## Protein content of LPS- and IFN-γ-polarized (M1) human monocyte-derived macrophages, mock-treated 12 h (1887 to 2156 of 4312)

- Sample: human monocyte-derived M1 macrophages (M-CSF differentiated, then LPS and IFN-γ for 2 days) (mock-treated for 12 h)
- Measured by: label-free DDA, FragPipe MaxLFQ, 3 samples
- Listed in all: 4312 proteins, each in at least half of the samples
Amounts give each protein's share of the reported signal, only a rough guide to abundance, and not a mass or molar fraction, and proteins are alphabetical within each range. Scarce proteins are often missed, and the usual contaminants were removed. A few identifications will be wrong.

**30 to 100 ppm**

- ABCB7
- ABCC1
- ABCE1
- ACAT2
- ACBD3
- ACSF2
- ACTL6A
- ADAMDEC1
- AKR7A2
- ALDH16A1
- ALDH6A1
- ANKFY1
- AP3M1
- API5
- APOOL
- ARF5
- ARHGAP1
- ARHGAP17
- ATIC
- BAG6
- BAX
- BAZ1A
- BCAS2
- BIN2
- BLTP3A
- BTF3
- BUB3
- BZW1
- CAD
- CARS2
- CASK
- CCAR1
- CCDC50
- CD180
- CD300LF
- CHERP
- CHMP2A
- CHMP5
- CHST2
- CLMN
- CLPTM1L
- CMAS
- COA3
- COA6
- COMMD5
- COQ7
- COQ9
- CPSF1
- CSK
- CSNK2A2
- CUL1
- DAP3
- DAPK1
- DBT
- DCTN3
- DDI2
- DDX19B
- DDX46
- DERA
- DHCR24
- DHRS1
- DICER1
- DNAJA3
- DNAJC10
- DNM1L
- DNPH1
- DOCK4
- DOK3
- DUT
- EBNA1BP2
- EDC4
- EHHADH
- EIF3D
- EIF3H
- EMC6
- EOGT
- ERGIC3
- ETV6
- FAH
- FASN
- FDPS
- FGD3
- FIG4
- FKBP1A
- FKBP3
- FSCN1
- FXR1
- GALNT6
- GALNT7
- GCA
- GEMIN5
- GGT1
- GID8
- GLYR1
- GMFB
- GMPR2
- GNPTAB
- GOLGA2
- GOLT1B
- GOSR1
- GPD1L
- GPSM3
- GRSF1
- GSDMD
- GSDME
- GSS
- GSTZ1
- GUK1
- HARS1
- HCCS
- HPCAL1
- HTATSF1
- IFIT3
- IGFLR1
- INF2
- IRF5
- ISCU
- ISOC2
- ITGA6
- KGD4
- KIAA0930
- KLC1
- KYAT3
- LARP1
- LILRB1
- LSM8
- LYPLAL1
- MAN1A1
- MANBA
- MAP1LC3B2
- MAP2K1
- MEAK7
- MECP2
- MFSD1
- MFSD12
- MIA2
- MMAB
- MOB1A
- MPEG1
- MRAS
- MRPS26
- MSRA
- MTCH1
- NAGA
- NAPRT
- NAT10
- NBEAL2
- NCK1
- NDUFA11
- NDUFB6
- NDUFB7
- NDUFB8
- NDUFS5
- NDUFS6
- NDUFS7
- NECAP2
- NECTIN2
- NHERF1
- NIBAN2
- NOP2
- NSUN2
- NUMB
- NUP133
- OAS3
- OLA1
- OPA3
- PACS1
- PALM2AKAP2
- PARVG
- PCCB
- PI4KA
- PIGK
- PIGS
- PIGT
- PITPNA
- PITPNB
- PLBD1
- PMPCB
- POGLUT1
- PRMT1
- PRPF6
- PRRC1
- PSTPIP1
- PTGES2
- PWP1
- QDPR
- RAB12
- RAB20
- RAB42
- RANGAP1
- RBMXL1
- RCN2
- REEP4
- RELA
- RGS19
- RPL26L1
- SARS1
- SDF2
- SDHC
- SEC11C
- SEC23B
- SEC23IP
- SELPLG
- SERPINB2
- SERPINB9
- SERPING1
- SF3A2
- SF3B5
- SIGLEC1
- SLC30A1
- SLC43A3
- SLC7A11
- SMARCA4
- SMARCA5
- SNAPIN
- SNRPB2
- SNX8
- SNX9
- SP110
- SPAG9
- SPTLC1
- SRRM1
- SRSF11
- SRSF5
- SRSF6
- STARD3
- STARD3NL
- STBD1
- STRN4
- STX3
- SUMF1
- SUPT5H
- SWAP70
- SYTL4
- TAF15
- TAPBPL
- TARS1
- TCOF1
- TGOLN2
- TIMMDC1
- TMEM106B
- TMEM115
- TMEM167A
- TMEM70
- TMUB1
- TOR4A
- TRAF3IP3
- TTLL12
- TUBA8
- TYROBP
- U2SURP
- UBAP2L
- UBE2J1
- UBQLN1
- UBR4
- UBXN1
- UCHL1
- UROD
- USP15
- VMA22
- VPS39
- VPS4A
- WASHC5
- WBP2
- WDR26
- WDR37
- YARS2
- YKT6
- ZFYVE16
- ZMYND8